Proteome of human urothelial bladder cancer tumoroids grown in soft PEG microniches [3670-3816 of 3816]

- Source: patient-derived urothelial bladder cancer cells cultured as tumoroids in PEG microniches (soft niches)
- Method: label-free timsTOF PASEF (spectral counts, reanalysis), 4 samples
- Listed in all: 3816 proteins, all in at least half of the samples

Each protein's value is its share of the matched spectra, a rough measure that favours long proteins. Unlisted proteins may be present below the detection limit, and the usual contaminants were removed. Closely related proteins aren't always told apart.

gene	name	abundance (ppm)	found in
GALNT4	Polypeptide N-acetylgalactosaminyltransferase 4	35	3/4
CLK1	Dual specificity protein kinase CLK1	35	3/4
AARSD1	Alanyl-tRNA editing protein Aarsd1	35	3/4
BSDC1	BSD domain-containing protein 1	35	3/4
POMP	Proteasome maturation protein	35	3/4
RPAP1	RNA polymerase II-associated protein 1	35	3/4
UXT	Protein UXT	35	3/4
NF1	Neurofibromin	35	3/4
ATR	Serine/threonine-protein kinase ATR	35	3/4
HOMER3	Homer protein homolog 3	35	3/4
ERCC3	General transcription and DNA repair factor IIH helicase/translocase subunit XPB	35	3/4
KLF5	Krueppel-like factor 5	35	3/4
STX16	Syntaxin-16	35	3/4
STAU2	Double-stranded RNA-binding protein Staufen homolog 2	35	3/4
LRRC57	Leucine-rich repeat-containing protein 57	35	3/4
AGPAT5	1-acyl-sn-glycerol-3-phosphate acyltransferase epsilon	35	3/4
GNE	Bifunctional UDP-N-acetylglucosamine 2-epimerase/N-acetylmannosamine kinase	35	3/4
NCBP3	Nuclear cap-binding protein subunit 3	35	3/4
CLCN7	H(+)/Cl(-) exchange transporter 7	35	3/4
UBE2E1	Ubiquitin-conjugating enzyme E2 E1	35	3/4
HMGCS2	Hydroxymethylglutaryl-CoA synthase, mitochondrial	35	3/4
ATAD2	ATPase family AAA domain-containing protein 2	35	3/4
PEA15	Astrocytic phosphoprotein PEA-15	35	3/4
DLG3	Disks large homolog 3	35	3/4
S100A10	Protein S100-A10	35	3/4
SYVN1	E3 ubiquitin-protein ligase synoviolin	35	3/4
LRSAM1	E3 ubiquitin-protein ligase LRSAM1	35	3/4
BRAP	BRCA1-associated protein	35	3/4
ALG8	Dolichyl pyrophosphate Glc1Man9GlcNAc2 alpha-1,3-glucosyltransferase	35	3/4
LCMT1	Leucine carboxyl methyltransferase 1	35	3/4
SH2D4A	SH2 domain-containing protein 4A	35	3/4
GTPBP10	GTP-binding protein 10	35	3/4
MOCS3	Adenylyltransferase and sulfurtransferase MOCS3	35	3/4
COQ6	Ubiquinone biosynthesis monooxygenase COQ6, mitochondrial	35	3/4
PRPF38B	Pre-mRNA-splicing factor 38B	35	3/4
THG1L	Probable tRNA(His) guanylyltransferase	35	3/4
DHX57	Putative ATP-dependent RNA helicase DHX57	35	3/4
GOLM2	Protein GOLM2	35	2/4
SCYL1	N-terminal kinase-like protein	35	2/4
CHUK	Inhibitor of nuclear factor kappa-B kinase subunit alpha	35	2/4
STAT5B	Signal transducer and activator of transcription 5B	35	2/4
YAP1	Transcriptional coactivator YAP1	35	2/4
NSUN4	5-cytosine rRNA methyltransferase NSUN4	35	2/4
CHTF18	Chromosome transmission fidelity protein 18 homolog	35	2/4
TOMM5	Mitochondrial import receptor subunit TOM5 homolog	35	2/4
DHRS2	Dehydrogenase/reductase SDR family member 2, mitochondrial	35	2/4
AARS2	Alanine--tRNA ligase, mitochondrial	35	2/4
PPHLN1	Periphilin-1	35	2/4
SNF8	Vacuolar-sorting protein SNF8	35	2/4
AIDA	Axin interactor, dorsalization-associated protein	35	2/4
TMEM30A	Cell cycle control protein 50A	35	2/4
RIF1	Telomere-associated protein RIF1	19	2/4
DDAH1	N(G),N(G)-dimethylarginine dimethylaminohydrolase 1	19	2/4
LLGL2	LLGL scribble cell polarity complex component 2	19	2/4
HTRA2	Serine protease HTRA2, mitochondrial	19	2/4
WDFY1	WD repeat and FYVE domain-containing protein 1	19	2/4
STRIP1	Striatin-interacting protein 1	19	2/4
PIK3C2A	Phosphatidylinositol 4-phosphate 3-kinase C2 domain-containing subunit alpha	19	2/4
CCDC9	Coiled-coil domain-containing protein 9	19	2/4
MACO1	Macoilin	19	2/4
ZNF766	Zinc finger protein 766	19	2/4
GOSR2	Golgi SNAP receptor complex member 2	19	2/4
MUC20	Mucin-20	19	2/4
ARPC5L	Actin-related protein 2/3 complex subunit 5-like protein	19	2/4
COPS7B	COP9 signalosome complex subunit 7b	19	2/4
KDELR2	ER lumen protein-retaining receptor 2	19	2/4
SIL1	Nucleotide exchange factor SIL1	19	2/4
CWC15	Spliceosome-associated protein CWC15 homolog	19	2/4
DHX37	Probable ATP-dependent RNA helicase DHX37	19	2/4
CDKN2AIP	CDKN2A-interacting protein	19	2/4
ESRP1	Epithelial splicing regulatory protein 1	19	2/4
FLYWCH2	FLYWCH family member 2	19	2/4
CDK6	Cyclin-dependent kinase 6	19	2/4
SMG1	Serine/threonine-protein kinase SMG1	19	2/4
TMEM201	Transmembrane protein 201	19	2/4
RPS6KB1	Ribosomal protein S6 kinase beta-1	19	2/4
TUBB2A	Tubulin beta-2A chain	19	2/4
SQLE	Squalene monooxygenase	19	2/4
RRAD	GTP-binding protein RAD	19	2/4
CEP43	Centrosomal protein 43	19	2/4
RARS2	Probable arginine--tRNA ligase, mitochondrial	19	2/4
ACBD5	Acyl-CoA-binding domain-containing protein 5	19	2/4
REPIN1	DNA-binding protein REPIN1	19	2/4
LAMTOR5	Ragulator complex protein LAMTOR5	19	2/4
MORF4L1	Mortality factor 4-like protein 1	19	2/4
PRKAR1A	cAMP-dependent protein kinase type I-alpha regulatory subunit	19	2/4
KIAA0319L	Dyslexia-associated protein KIAA0319-like protein	19	2/4
PLAT	Tissue-type plasminogen activator	19	2/4
LMF2	Lipase maturation factor 2	19	2/4
EIF2AK4	eIF-2-alpha kinase GCN2	19	2/4
NOM1	Nucleolar MIF4G domain-containing protein 1	19	2/4
TGFBI	Transforming growth factor-beta-induced protein ig-h3	19	2/4
CPNE5	Copine-5	19	2/4
FLAD1	FAD synthase	19	2/4
GPN2	GPN-loop GTPase 2	18	2/4
METTL2B	tRNA N(3)-cytidine methyltransferase METTL2B	18	2/4
IFIT5	Interferon-induced protein with tetratricopeptide repeats 5	18	2/4
ZNF385A	Zinc finger protein 385A	18	2/4
ZNF384	Zinc finger protein 384	18	2/4
TOM1L1	TOM1-like protein 1	18	2/4
PPP1R12C	Protein phosphatase 1 regulatory subunit 12C	18	2/4
GTF2H2	General transcription factor IIH subunit 2	18	2/4
TBCC	Tubulin-specific chaperone C	18	2/4
DSG3	Desmoglein-3	18	2/4
PRKCI	Protein kinase C iota type	18	2/4
CEPT1	Choline/ethanolaminephosphotransferase 1	18	2/4
RAB31	Ras-related protein Rab-31	18	2/4
HOOK1	Protein Hook homolog 1	18	2/4
GSDMD	Gasdermin-D	18	2/4
TANC1	Protein TANC1	18	2/4
AGFG2	Arf-GAP domain and FG repeat-containing protein 2	18	2/4
LDLR	Low-density lipoprotein receptor	18	2/4
PHLDB3	Pleckstrin homology-like domain family B member 3	18	2/4
PIK3R4	Phosphoinositide 3-kinase regulatory subunit 4	18	2/4
PPP1R21	Protein phosphatase 1 regulatory subunit 21	18	2/4
PHF14	PHD finger protein 14	18	2/4
MRPS11	Small ribosomal subunit protein uS11m	18	2/4
USP24	Ubiquitin carboxyl-terminal hydrolase 24	18	2/4
USE1	Vesicle transport protein USE1	18	2/4
GPN1	GPN-loop GTPase 1	18	2/4
GXYLT1	Glucoside xylosyltransferase 1	18	2/4
ARGLU1	Arginine and glutamate-rich protein 1	17	2/4
PRC1	Protein regulator of cytokinesis 1	17	2/4
DDAH2	Putative hydrolase DDAH2	17	2/4
OTUD4	OTU domain-containing protein 4	17	2/4
PTPN6	Tyrosine-protein phosphatase non-receptor type 6	17	2/4
SERINC1	Serine incorporator 1	17	2/4
MAN1B1	Endoplasmic reticulum mannosyl-oligosaccharide 1,2-alpha-mannosidase	17	2/4
SRFBP1	Serum response factor-binding protein 1	17	2/4
DCAKD	Dephospho-CoA kinase domain-containing protein	17	2/4
GPAT4	Glycerol-3-phosphate acyltransferase 4	17	2/4
RNF2	E3 ubiquitin-protein ligase RING2	17	2/4
VPS33A	Vacuolar protein sorting-associated protein 33A	17	2/4
RICTOR	Rapamycin-insensitive companion of mTOR	17	2/4
IMPA1	Inositol monophosphatase 1	17	2/4
FYB1	FYN-binding protein 1	17	2/4
ANKS1A	Ankyrin repeat and SAM domain-containing protein 1A	17	2/4
REPS1	RalBP1-associated Eps domain-containing protein 1	17	2/4
SHMT1	Serine hydroxymethyltransferase, cytosolic	17	2/4
AKAP1	A-kinase anchor protein 1, mitochondrial	17	2/4
NOL8	Nucleolar protein 8	17	2/4
ATP2B4	Plasma membrane calcium-transporting ATPase 4	17	2/4
MLYCD	Malonyl-CoA decarboxylase, mitochondrial	17	2/4
ISYNA1	Inositol-3-phosphate synthase 1	17	2/4
METTL1	tRNA (guanine-N(7)-)-methyltransferase	17	2/4
DDX19B	ATP-dependent RNA helicase DDX19B	17	2/4
TBC1D23	TBC1 domain family member 23	17	2/4